# Rattus norvegicus Isoform of P23385, Leucine-rich repeat-containing protein 15 (Lrrc15)

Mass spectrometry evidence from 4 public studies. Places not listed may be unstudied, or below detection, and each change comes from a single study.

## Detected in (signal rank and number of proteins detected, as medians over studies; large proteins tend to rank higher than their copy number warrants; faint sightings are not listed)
urine	no. 550 of 1900 (1 study)
biotube graft	no. 710 of 1600 (1 study)
cochlea	no. 1400 of 2000 (1 study)

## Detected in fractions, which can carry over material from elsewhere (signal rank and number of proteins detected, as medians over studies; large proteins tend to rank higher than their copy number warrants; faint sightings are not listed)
L6 myoblasts, membranes	no. 1200 of 6200 (1 study)

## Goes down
membrane-enriched fraction of rat L6 myoblast cell line differentiated into myotubes | 1 day of differentiation vs undifferentiated myoblasts | 1.7x (n=3)
membrane-enriched fraction of rat L6 myoblast cell line differentiated into myotubes | 3 days of differentiation vs undifferentiated myoblasts | 4.4x (n=3)
membrane-enriched fraction of rat L6 myoblast cell line differentiated into myotubes | 7-day myotubes vs undifferentiated myoblasts | 7.4x (n=3)